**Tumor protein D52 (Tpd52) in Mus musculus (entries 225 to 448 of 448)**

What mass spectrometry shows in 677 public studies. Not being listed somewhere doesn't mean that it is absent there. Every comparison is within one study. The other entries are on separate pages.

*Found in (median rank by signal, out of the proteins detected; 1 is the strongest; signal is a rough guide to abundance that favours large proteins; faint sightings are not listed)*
  left ventricle  #2100 of 4900 (3 studies, 2100 to 2300)
  J774A.1 cells  #2300 of 5900 (1 study)
  cecal submucosal edema  #1400 of 2100 (1 study)
  heart left ventricle  #1800 of 3500 (2 studies, 1600 to 2000)
  skeletal muscle  #1900 of 3700 (10 studies, middle half 1500 to 2000)
  liver  #2200 of 5300 (62 studies, middle half 1700 to 2800)
  thalamus  #2900 of 8800 (1 study)
  cortico-hippocampal neurons  #1900 of 3800 (1 study)
  soleus muscle  #2100 of 4500 (6 studies, 710 to 2900)
  CD8+ T cells  #2500 of 6500 (10 studies, middle half 1900 to 3900)
  fibroblasts  #2500 of 6400 (2 studies, 2000 to 3000)
  right ventricle  #2200 of 5000 (2 studies, 2200 to 2300)
  brown adipose tissue  #2300 of 5300 (6 studies, 1600 to 4800)
  gastrocnemius muscle  #2000 of 4100 (3 studies, 1900 to 2500)
  bone marrow pro/pre-B cells  #2000 of 4200 (1 study)
  lymph node T cells  #2700 of 7000 (1 study)
  naive CD4+ T cells  #1800 of 3100 (1 study)
  colon (Mus musculus with Citrobacter rodentium)  #2200 of 4700 (1 study)
  hippocampal CA pyramidal cell layer  #2000 of 3800 (1 study)
  Pfa1 cells  #2000 of 4100 (1 study)
  dentate gyrus granule cell layer  #2000 of 3700 (1 study)
  gonadal adipose tissue  #2700 of 6400 (1 study)
  left atrium  #2400 of 5300 (2 studies, 1900 to 3000)
  Pfa1 embryonic fibroblasts  #1800 of 2800 (1 study)
  ML-1 cells  #2800 of 7000 (1 study)
  thymus  #3000 of 7900 (2 studies, 1700 to 4300)
  bone marrow-derived dendritic cells (Mus musculus with Murine coronavirus)  #1700 of 2600 (1 study)
  blood myeloid cells  #2700 of 6000 (1 study)
  neural stem cells  #2200 of 4000 (3 studies, 1200 to 4000)
  midbrain  #2500 of 5100 (1 study)
  testis  #2600 of 5500 (8 studies, middle half 1900 to 3000)
  cortical thymic epithelial cells  #1900 of 2900 (1 study)
  right atrium  #2700 of 5500 (2 studies, 1800 to 3500)
  T cells  #3000 of 6800 (2 studies, 2400 to 3700)
  quadriceps muscle  #2500 of 4700 (2 studies)
  retinal progenitor cells  #2600 of 4700 (1 study)
  mammary xenograft tumor (Homo sapiens with Mus musculus)  #3400 of 8100 (1 study)
  KP-1 cells  #2300 of 3600 (1 study)
  tenocytes  #3000 of 6200 (1 study)
  blood basophils  #2400 of 3700 (1 study)
  visceral adipose tissue  #3100 of 6300 (2 studies, 2200 to 4000)
  C2C12 cells  #3000 of 6100 (2 studies, 2200 to 3900)
  cancer-associated fibroblasts  #2900 of 5500 (1 study)
  MEF cells  #2800 of 5100 (1 study)
  peritoneal mast cells  #2800 of 4700 (1 study)
  calvarial osteoblasts  #2800 of 4800 (1 study)
  embryo head  #3600 of 7400 (1 study)
  fetal liver HSPCs  #2600 of 3800 (1 study)
  diaphragm  #3400 of 6100 (1 study)
  primary myoblasts  #2800 of 4100 (1 study)
  activated splenocytes  #3100 of 5000 (1 study)
  γδT17 cells  #3800 of 6100 (1 study)
  posterior presomitic mesoderm  #4200 of 7400 (1 study)
  podocytes  #4200 of 7400 (1 study)
  head  #3700 of 5800 (1 study)
  spermatocytes  #4200 of 7000 (1 study)
  adipose tissue  #4200 of 6500 (1 study)
  subcutaneous adipose tissue  #4900 of 8700 (1 study)
  leukemia stem cells  #4200 of 6100 (2 studies, 2500 to 5900)
  anterior presomitic mesoderm  #4700 of 7500 (1 study)
  kidney glomerulus  #5300 of 8800 (1 study)
  somites  #5200 of 7500 (1 study)
  hippocampal graft (Homo sapiens with Mus musculus)  #5300 of 7600 (1 study)

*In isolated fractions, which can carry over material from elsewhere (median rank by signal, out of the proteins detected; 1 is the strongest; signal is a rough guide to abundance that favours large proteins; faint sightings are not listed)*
  dental epithelium, nucleus  #220 of 2000 (1 study)
  pancreas, peptide fraction (molecular weight cut-off filtrate)  #120 of 510 (1 study)
  bone marrow, cytoplasm  #440 of 7300 (1 study)
  gonadal white adipocytes, culture medium  #460 of 6900 (1 study)
  MIN6 cells, culture medium  #240 of 1100 (1 study)
  MH-S cells, extracellular vesicles  #510 of 4300 (1 study)
  bone marrow-derived dendritic cells, phagosomes  #410 of 2300 (1 study)
  bone marrow, membranes  #840 of 8500 (1 study)
  iKras PDAC cells, OOPS organic phase  #500 of 2600 (1 study)
  stem cells, chromatin  #810 of 4300 (1 study)
  brain, synaptic vesicles  #730 of 3100 (1 study)
  small intestinal epithelial cells, cytosol  #940 of 4900 (1 study)
  brain and spinal cord, myelin  #990 of 4400 (1 study)
  bone marrow neutrophils, neutrophil extracellular traps  #1000 of 4600 (1 study)
  brain endothelial cells, extracellular vesicles  #1100 of 4900 (1 study)
  cancer-associated fibroblasts, culture medium  #920 of 3400 (1 study)
  striatum, synaptosomes  #1400 of 7800 (1 study)
  brain, synaptoneurosomes  #1000 of 4300 (1 study)
  cerebral cortex, synaptoneurosomes  #2100 of 8600 (1 study)
  small intestinal epithelial cells, membranes  #1800 of 6400 (1 study)
  hippocampus, cytosol  #2200 of 7800 (1 study)
  embryonic stem cells, chromatin  #2300 of 7900 (1 study)
  cerebral cortex, cytosol  #2400 of 8200 (1 study)

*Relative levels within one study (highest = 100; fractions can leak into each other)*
  intestinal crypt (Paneth cell-enriched) 100, intestinal villus 54, intestinal smooth muscle 26
  lung 100, spleen 43, kidney 13, thymus 3
  late 2-cell embryo 100, MII oocytes 95, 4-cell embryo 93, morula 90, down to blastocyst 47
  cultured microglia 100, microglia 13, BV-2 cells 9
  kidney 100, brain 64, liver 38
  large intestine 100, kidney 83, small intestine 55, stomach 42, down to bone marrow 11
  fractions of neural stem cells: cytosol 100, whole 90, nucleus 31
  frontal cortex 100, striatum 84, hippocampus 84, tectum 74, down to cerebellum 43
  fractions of 4T1 cells: 2800 g pellet 100, large extracellular vesicles 78, blebbisomes 50, motile vesicles 35, down to small extracellular vesicles 16

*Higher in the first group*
  aorta arch of adult male Ldlr-/- mice; high-fat diet vs normal chow diet: 2.7-fold (n=5)
  splenic CD23+ B cells from mice, purified and stimulated in vitro; TLR9 ligand added vs none, in wild-type B cells stimulated with anti-IgM and anti-CD40: 1.4-fold (n=4)
  splenic CD23+ B cells from mice, purified and stimulated in vitro; TLR9 ligand added vs none, in Rock1 knockout B cells stimulated with anti-IgM and anti-CD40: 1.5-fold (n=4)
  subcellular fractions of mouse Ba/F3 cells expressing FLT3-ITD in the juxtamembrane domain; midostaurin (100 nM, 24 h) vs untreated: 1.8-fold (n=3)
  single pre-implantation mouse embryos; L-carnitine vs none, both under mTOR inhibitor for 5 days: 1.9-fold (n=4)
  brain of C57BL/6J mice; 4 weeks vs 1 week of age: 1.6-fold (n=9)
  bronchoalveolar lavage fluid of mice; LPS (48 h) vs unchallenged, wild type mice: 1.5-fold
  cortex of E15.5 mouse embryos; Yamanaka factor induction (i4F-NES) vs control: 2.1-fold (n=4)
  epididymal visceral white adipose tissue of mice; 8 weeks high-fat diet vs 8 weeks regular chow: 5-fold (n=5)
  epididymal visceral white adipose tissue of mice; 4 weeks high-fat diet then 4 weeks chow vs 8 weeks regular chow: 7.4-fold (n=5)
  heart tissue of mice; heterozygous Chchd10 mutant knock-in vs wild type: 1.7-fold (n=4)
  neutrophils differentiated from mouse Hoxb8 cells for 4 days vs mouse Hoxb8 cell-derived progenitors, before differentiation; day 4 neutrophils vs day 0 progenitors, control cells: 7.9-fold (n=3)
  immortalized bone-marrow-derived macrophages from mice; Pam3CSK4 priming then transfected Kdo2-lipid A vs untreated: 1.6-fold (n=3)
  immortalized mouse macrophages (wild type); LPS (6 h) vs untreated: 1.6-fold (n=3)
  kidney of C57BL/6J mice; 4 weeks vs 1 week of age: 1.6-fold (n=10)
  leukemia stem cell-enriched GFP+Kit+ bone marrow cells from mice transplanted with LSK cells transduced with an oncogene; AML1-ETO-driven vs MLL-AF9-driven leukemia: 5-fold (n=4)
  Lin-negative leukemia stem cells sorted from spleens of leukemic mice; Slc6a6 (TauT) knockout vs wild type: 2.4-fold (n=5)
  liver of BALB/c nude mice; SEKI melanoma xenograft cachexia vs tumour-free controls, females: 1.5-fold (n=2)
  liver of male C57BL/6 mice; CCl4 vs olive oil control: 1.6-fold (n=3)
  liver of LAP-tTA/tetO-MYC mice; MYC-driven hepatocellular carcinoma (MYC on) vs normal liver (MYC off): 2.6-fold (n=9)
  livers of adult female mice after 24 h fasting; hepatocyte Tsc1 knockout vs wild type: 1.3-fold (n=4)
  livers of adult female mice after 24 h fasting; hepatocyte Tsc1 knockout with RagA GTP vs wild type: 3.1-fold (n=4)
  liver of mice; advanced NASH (fibrotic) vs normal: 2.1-fold (n=8)
  liver of Ldlr-deficient mice; high-fat diet vs regular chow diet, 6 months: 2.1-fold (n=6)
  cytoplasmic fraction of livers from 3-month-old C57BL/6 mice; hepatocyte-specific Atg7 knockout vs control: 5-fold
  cytoplasmic fraction of livers from 3-month-old C57BL/6 mice; hepatocyte Atg7 knockout with p62 S351A vs control: 3.4-fold
  liver of adult male mice; fast food-mimicking diet vs low-fat diet, both at 22 °C for 24 weeks: 2-fold (n=6)
  lung of adult male C57BL/6 mice; LPS vs saline control: 1.7-fold (n=3)
  lung of adult male C57BL/6 mice; LPS plus insulin vs saline control: 1.6-fold (n=3)
  mouse macrophages in culture; Neisseria OMVs (50 µg/mL, 24 h) vs PBS: 1.6-fold (n=3)
  CD11b-positive microglia isolated from cerebrum of mice; APP NL-G-F knock-in vs wild type, 6 months old: 1.6-fold (n=3)
  CD11b-positive microglia isolated from cerebrum of mice; APP NL-G-F knock-in vs wild type, 12 months old: 1.8-fold (n=3)
  SILAC heavy-labelled mouse MIN6 insulinoma cells; obese-mouse adipocyte EVs (ultracentrifugation) vs vehicle: 1.8-fold (n=4)
  neural stem cells differentiated in culture from mouse E14 embryonic stem cells; Mettl9 knockout vs wild type: 1.8-fold (n=3)
  oocytes isolated from mouse ovaries; postnatal day 5 vs day 2: 1.7-fold (n=6)
  oocytes isolated from mouse ovaries; postnatal day 15 vs day 10: 1.9-fold (n=6)
  mouse RAW264.7 macrophage cell line; IFN-γ and LPS (24 h) vs untreated: 2.1-fold (n=3, technical repeats)
  right ventricle of mice; Pkp2 conditional knockout vs control: 2.6-fold (n=5)
  sorted male germ cells from mouse testis; round spermatids vs late diplotene spermatocytes: 4.5-fold (n=3)
  back skin of adult mice; imiquimod with vehicle gel vs vehicle gel only: 1.8-fold (n=6)
  spleen of C57BL/6J mice; 4 weeks vs 1 week of age: 2.3-fold (n=10)
  superior mesenteric artery of 14-week-old mice; smooth muscle-specific LRP1 knockout vs wild type: quantified only in LRP1 knockout (n=4)
  testes of adult mice; Mov10l1 conditional knockout vs littermate control: 1.9-fold (n=5)

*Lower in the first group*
  secreted proteins in concentrated culture supernatant of mouse 9091 pancreatic cancer cells; trametinib plus nintedanib (3 days) vs untreated: 1.7-fold (n=3)
  secreted proteins in concentrated culture supernatant of mouse 9091 pancreatic cancer cells; trametinib plus nintedanib (7 days) vs untreated: 1.8-fold (n=3)
  primary B cells from mouse lymph nodes, activated in culture; LPS + IL-4 stimulation vs naive: 1.7-fold (n=3)
  primary B cells from mouse lymph nodes; activated vs naive: 2.2-fold (n=3)
  CD19+ B cells sorted from lymph nodes of adult C57BL/6 mice; LPS and IL-4 (24 h) vs naive: 1.8-fold (n=3)
  B cells purified from lymph nodes of adult C57BL/6 mice; anti-CD40 + IL-4 (40 h) vs naive: 1.9-fold (n=3)
  B cells purified from lymph nodes of adult C57BL/6 mice; anti-IgM (40 h) vs naive: 1.6-fold (n=3)
  B cells purified from lymph nodes of adult C57BL/6 mice; anti-IgM + anti-CD40 (40 h) vs naive: 1.9-fold (n=3)
  B cells purified from lymph nodes of adult C57BL/6 mice; anti-IgM + anti-CD40 + IL-4 (40 h) vs naive: 1.6-fold (n=3)
  B cells purified from lymph nodes of adult C57BL/6 mice; anti-IgM + IL-4 (40 h) vs naive: 1.7-fold (n=3)
  blastocysts from C57BL/6J female x PWK/PhJ male mice, cultured in vitro from 8-cell embryos vs full-grown oocytes of C57BL/6J female mice; blastocyst vs full-grown oocyte: 3.3-fold (n=2)
  membrane fraction of bone marrow cells from INR leukemic mice cultured ex vivo; methyl beta-cyclodextrin (6 h) vs vehicle: 2.3-fold (n=3)
  GM-CSF-induced bone marrow-derived dendritic cells from mice; MHV-A59 infection (16 h) vs mock: 2.5-fold (n=3)
  C2C12 mouse myoblast cells; Zbed6 knockout vs wild type: 3.4-fold
  C2C12 mouse myoblast cell lysates; Igf2 GGCT motif deletion vs wild type: 1.7-fold
  primary CD4+ T cells from mice transduced with an empty vector; CD3/CD28 activation for 24 h vs non-stimulated, empty vector: 1.6-fold (n=4)
  primary CD4+ T cells from mice transduced with an empty vector; CD3/CD28 activation for 48 h vs non-stimulated, empty vector: 1.9-fold (n=4)
  cochleae of male BALB/c mice vs cochleae of adult male BALB/c mice; neonatal vs normal-hearing adult: 2.1-fold (n=3)
  isolated colonic epithelial cells of mice; epithelial Dhps deletion vs floxed control, both infected with Citrobacter rodentium: 1.7-fold (n=3)
  EpCAM+ colonic epithelial cells sorted from distal colon of C57BL/6 mice; wild-type C. rodentium-attached cells (6 dpi) vs uninfected: 2-fold (n=3)
  EpCAM+ colonic epithelial cells sorted from distal colon of C57BL/6 mice; CRM12 C. rodentium-attached cells (6 dpi) vs uninfected: 2-fold (n=3)
  EpCAM+ colonic epithelial cells sorted from distal colon of C57BL/6 mice; C. rodentium-attached vs non-attached cells, CRM12 infection at 6 dpi: 1.3-fold (n=3)
  mouse embryonic fibroblasts and early iPSC colonies during reprogramming with Yamanaka factors; CYLD-deficient vs wild-type, day 3 of reprogramming: 1.7-fold (n=3)
  mouse embryonic fibroblasts and early iPSC colonies during reprogramming with Yamanaka factors; CYLD-deficient vs wild-type, day 4 of reprogramming: 1.7-fold (n=3)
  mouse embryonic stem cells (E14TG2a) differentiated towards epiblast-like cells; 48 h of epiblast-like cell induction vs untreated: 2-fold (n=4)
  mouse embryonic stem cells (E14TG2a) differentiated towards epiblast-like cells; 72 h of epiblast-like cell induction vs untreated: 1.5-fold (n=4)
  mouse E14Tg2a embryonic stem cells; serum/LIF steady state vs 2iL ground state: 1.8-fold (n=3)
  mouse E14Tg2a embryonic stem cells; 2iL to serum/LIF for 3 days vs 2iL: 1.7-fold (n=3)
  mouse CCE embryonic stem cells; wild-type LSD1 rescue vs Lsd1 knockout: 1.3-fold (n=4)
  mouse CCE embryonic stem cells; catalytic-mutant LSD1 (A540E/K662A) rescue vs Lsd1 knockout: 1.4-fold (n=4)
  epiblast-like cells differentiated for 48 h from mouse J1 embryonic stem cells vs naive mouse J1 embryonic stem cells cultured in 2i/LIF; epiblast-like cells (48 h differentiation) vs naive embryonic stem cells, both wild type: 1.8-fold (n=3)
  mouse embryonic stem cell-derived gastruloids; 72 h vs 0 h: 1.7-fold (n=3)
  mouse embryonic stem cell-derived gastruloids; 96 h vs 0 h: 1.8-fold (n=3)
  mouse embryonic stem cell-derived gastruloids; 120 h vs 0 h: 2.1-fold (n=3)
  immortalized adult-derived mouse microglial (IMG) cells; Kdm5b knockout pool vs wild type, both with interleukin-4 for 24 h: 1.7-fold (n=3)
  inguinal white adipose tissue of adult male C57BL/6J mice; high-fat diet-induced obesity vs chow-fed control: 1.8-fold (n=5)
  liver of male C57BL/6 mice; NPLC0393 vs no NPLC0393, both with CCl4: 1.4-fold (n=3)
  cytoplasmic fraction of livers from 3-month-old C57BL/6 mice; p62 T352A knock-in vs p62 wild type, both with hepatocyte Atg7 knockout: 3.3-fold
  mouse embryonic fibroblast (MEF) cells; osmotic stress (sucrose 450 mosm/L, 24 h) vs control medium, both Bpgm knockdown: 1.6-fold (n=5)
  oocyte-like cells (mini-oocytes) induced in culture from mouse embryonic stem cells vs fully grown oocytes collected from ovaries of mice; 4F mini-oocytes (day 21) vs in vivo fully grown oocytes: 1.6-fold (n=3)
  oocyte-like cells (mini-oocytes) induced in culture from mouse embryonic stem cells vs fully grown oocytes collected from ovaries of mice; 8F mini-oocytes (day 21) vs in vivo fully grown oocytes: 2.8-fold (n=3)
  primary hepatocytes isolated from liver of adult male C57BL/6NTac mice and 2D-cultured vs liver of adult male C57BL/6NTac mice; 24 h 2D culture of primary hepatocytes vs whole liver: 1.8-fold (n=8)
  back skin of adult mice; zileuton vs vehicle gel, both with imiquimod: 1.7-fold (n=6)
  sorted male germ cells from mouse testis; early pachytene vs zygotene spermatocytes: 1.5-fold (n=3)
  synaptic membrane fraction from striatum of mice; glutamatergic neuron-specific Fbxo7 knockout vs wild type: 1.8-fold (n=3)

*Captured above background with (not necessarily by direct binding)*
  streptavidin pull-downs from plantar paw skin of adult mice fed biotin water; Advillin-Cre TurboID vs Cre-negative control, both given biotin water: 6.4-fold (n=9)
  streptavidin pull-downs from striatum of adult mice with APEX2 expressed in dopaminergic neurons; APEX2 labeling vs APEX2-negative control: quantified only in Str APEX2 (n=4)
  streptavidin pull-downs of APEX2-biotinylated proteins from the striatum of adult mice with Anxa1-Cre-targeted dopamine axons; Anxa1-Cre APEX2 pull-down vs Cre-negative control, Lrrk2 G2019S vehicle: 20-fold (n=3)

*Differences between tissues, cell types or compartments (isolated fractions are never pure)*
  extracellular vesicles from mouse 4T1 breast cancer cells; MoVes vs small EVs: 2.4-fold higher (n=3)
  extracellular vesicles from mouse 4T1 breast cancer cells; MoVes vs large EVs: 2.6-fold lower (n=3)
  Mus musculus bone marrow monocytes; CD11b-high vs CD11b-low precursors, both from control mice: 1.7-fold higher (n=4)
  Mus musculus; brain capillary fraction vs whole brain lysate: 2.2-fold lower (n=4)
  Mus musculus; isolated brain endothelial cells vs full brain tissue: 2.5-fold higher (n=4)
  Mus musculus; cerebellum vs frontal cortex: 2.4-fold lower (n=8)
  Mus musculus; GFP-positive interneurons vs GFP-negative cells, both from sham mice: 1.6-fold lower (n=6)
  Mus musculus; GFP-positive interneurons vs GFP-negative cells, both sham: 3.3-fold lower (n=6)
  Mus musculus; distal vs proximal colon epithelium: 2.4-fold lower (n=4)
  fractions of E14 mouse embryonic stem cells; nuclear extract vs cytosolic fraction: 3.4-fold lower (n=2)
  FACS-sorted cells from mouse embryonic stem cell-derived gastruloids; BFP-positive vs reporter-negative cells: 2-fold higher (n=3)
  laser-capture microdissected regions of mouse small intestine; crypt region (Paneth cell-enriched) vs smooth muscle: 3.5-fold higher (n=3)
  Mus musculus; kidney vs brain: 1.5-fold higher (n=2)
  Mus musculus nuclear extract; kidney vs liver, ZT4: 5-fold higher (n=3)
  Mus musculus nuclear extract; kidney vs liver, ZT7: 5.8-fold higher (n=3)
  Mus musculus nuclear extract; kidney vs liver, ZT10: 2.2-fold higher (n=3)
  Mus musculus; liver vs brain: 1.7-fold lower (n=2)
  Mus musculus; lung vs kidney: 6.6-fold higher (n=3)
  Mus musculus membranes; lung vs liver: 3.5-fold higher (n=3)
  mouse neural stem cells; nucleus vs whole cell input: 2.7-fold lower (n=4)
  mouse neural stem cells; nucleus vs cytosol: 3.1-fold lower (n=4)
  Mus musculus; sorted mast cells vs total peritoneal exudate cells: 3.2-fold lower (n=6)
  heart tissue of mice; right atrium vs right ventricle: 1.6-fold higher (n=3)
  Mus musculus; thymus vs spleen: 12-fold lower (n=3)

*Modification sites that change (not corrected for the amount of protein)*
  S158 phosphorylation (Q62393): cultured hippocampal neurons from mouse embryos (DIV21); high KCl (56 mM, 5 min) vs low KCl (5.6 mM, 5 min): 1.6-fold higher (n=4)
  S170 phosphorylation (Q62393): quiescent primary lung fibroblasts from mice, grown to confluence in culture; 450 mOsm/l medium vs 350 mOsm/l control, both at 37 °C: 1.7-fold lower (n=2)
  S170 phosphorylation (Q62393): quiescent primary lung fibroblasts from mice, grown to confluence in culture; 32 °C vs 37 °C, both in 350 mOsm/l medium: 1.8-fold lower (n=2)
  S170 phosphorylation (Q62393): isolated pancreatic islets of mice; norepinephrine (30 min) vs untreated: 1.4-fold lower (n=3)
  S175 phosphorylation (Q62393): left ventricle tissue of adult mice; enalapril and metoprolol vs saline, in sham-operated mice: 2.3-fold lower (n=6)
  S175 phosphorylation (Q62393): quiescent primary lung fibroblasts from mice, grown to confluence in culture; 32 °C vs 37 °C, both in 350 mOsm/l medium: 1.4-fold lower (n=2)
  S175 phosphorylation (Q62393): mouse NMuMG mammary epithelial cells stably expressing the indicated construct; Fgfr2 lacking exon 18 overexpression vs GFP: 1.7-fold higher (n=4)
  S175 phosphorylation (Q62393): isolated pancreatic islets of mice; norepinephrine (30 min) vs untreated: 1.4-fold lower (n=3)
  S198 phosphorylation (UID20815): mouse IB10 embryonic stem cells; 1 Gy X-rays vs unirradiated, 5 min after irradiation: 3.7-fold lower (n=6)
  S198 phosphorylation (UID20815): mouse IB10 embryonic stem cells; 0.1 Gy X-rays vs unirradiated, 24 h after irradiation: 3.4-fold lower (n=6)
  S198 phosphorylation (UID20815): mouse IB10 embryonic stem cells; 1 Gy X-rays vs unirradiated, 24 h after irradiation: 2.5-fold lower (n=6)
  S223 phosphorylation (Q62393): mouse embryonic stem cells (E14TG2a) differentiated towards epiblast-like cells; 72 h of epiblast-like cell induction vs untreated: 2.4-fold lower (n=4)
  S36 phosphorylation (Q62393): mouse embryonic stem cells (E14TG2a) differentiated towards epiblast-like cells; 72 h of epiblast-like cell induction vs untreated: 6-fold lower (n=4)
  S40 phosphorylation (Q62393): mouse embryonic stem cells (E14TG2a) differentiated towards epiblast-like cells; 72 h of epiblast-like cell induction vs untreated: 6.1-fold lower (n=4)